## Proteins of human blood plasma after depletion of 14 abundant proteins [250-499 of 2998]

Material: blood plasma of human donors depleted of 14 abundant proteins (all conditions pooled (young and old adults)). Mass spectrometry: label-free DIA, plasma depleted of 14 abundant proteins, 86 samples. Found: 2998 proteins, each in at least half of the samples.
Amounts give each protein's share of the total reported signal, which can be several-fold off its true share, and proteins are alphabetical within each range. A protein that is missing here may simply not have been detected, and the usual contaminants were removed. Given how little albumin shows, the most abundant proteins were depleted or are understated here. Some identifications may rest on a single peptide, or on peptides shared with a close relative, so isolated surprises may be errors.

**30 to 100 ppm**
ACE
ACTN1
ADAMTSL4
ALCAM
ALDOB
ANGPTL3
APOA1
APOC1
APOM
ARHGDIB
ASGR2
AXDND1
B3GNT2
B4GAT1
BLVRB
BST1
CA2
CAMP
CAP1
CD109
CDH2
CFL1
CLIC1
COG4
COL6A1
COTL1
CPQ
CR2
CRISP3
CRP
CSF1R
CTSD
CTSS
ECHDC2
ENG
ENO1
FBN1
FCGR2A
FGG
FUCA1
FUCA2
GAPDH
GSR
GSTO1
H6PD
ICAM3
IDH2
IGFBP7
IGLC2/IGLC3
IL1RAP
IL6ST
INHBC
ITGB1
LCAT
LCN2
LEMD2
LGALS3BP
LILRB1
MAN1A2
MAN2A1
MEGF8
MET
MRC1
MSN
MYH9
MYO1F
MYOC
NME2
NT5C3A
OGN
OIT3
OLFM1
OTULIN
P0DOX6 (Immunoglobulin mu heavy chain)
P4HB
PAM
PAPOLA
PCSK9
PF4V1
PLA2G7
PLTP
PLXNA3
POSTN
PPBP
PROCR
PTPRF
PTPRJ
RARRES2
RCN1
RNASE1
RNASE4
ROBO4
SEMA4B
SGSM2
SPARCL1
TIE1
TKT
TNC
TPI1
TUBA1A
TUBB
TUBB4B
VNN1
WDR1

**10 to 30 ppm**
ACTR3
ADA2
ADGRF5
ADGRG6
ADGRL4
ANGPTL6
APOF
ARPC4
ART3
AXL
B3GNT8
C1QTNF3
CACNA2D1
CALR
CAVIN2
CBLN1
CBLN2
CD55
CD59
CD93
CDHR5
CDKL3
CETP
CILP2
CKM
CLSTN1
CNTFR
CNTN4
COL5A3
COL6A2
CORO1A
CRHBP
CTSB
CTSF
DKK3
DPEP2
DSC2
EPHA1
ERAP2
EXT2
FABP4
FAH
FAM20C
FAM3C
FAP
FEN1
FHL1
FLNB
FLNC
FLT4
FSTL1
GDI2
GLIPR2
GOT1
GP5
GPI
GSS
GSTP1
HSPA1A/HSPA1B
HSPA2
HSPA8
HTRA1
ICAM2
IFFO1/IFFO2
IGF1
IGFBP6
IGHA2
IGHG2
IGHM
IGKC
IGKV1D-33/IGKV1-33
IL1R2
ILK
INTS1
ISLR
JCHAIN
KIAA0513
LAMB1
LILRA3
LIMS1
LMAN2
LPA
LSAMP
LTA4H
LTF
MAN1C1
MANBA
MDH1
MGP
MMRN1
MOB4
MUC5AC
MYL6
NAGLU
NCAM2
NEO1
NID1
NOTCH2
NOTCH3
NPC2
OSMR
P0DOX7 (Immunoglobulin kappa light chain)
PARK7
PARVB
PCDH12
PCDH18
PDIA3
PDLIM1
PEBP4
PGK1
PGLYRP1
PKLR
PNP
PPA1
PPIB
PRKCSH
PTPRS
RAB27B
RBX1
RDX
RECK
RELN
RSU1
SELENBP1
SERPINB1
SH3BGRL3
SIRPA
SLC3A2
SLIT3
SNED1
SOD2
SPARC
SSC5D
ST3GAL6
STAB1
TALDO1
TEX51
THBS2
TIMP1
TTR
TUBA4A
TUBB1
TXN
UMOD
VASP
ZYX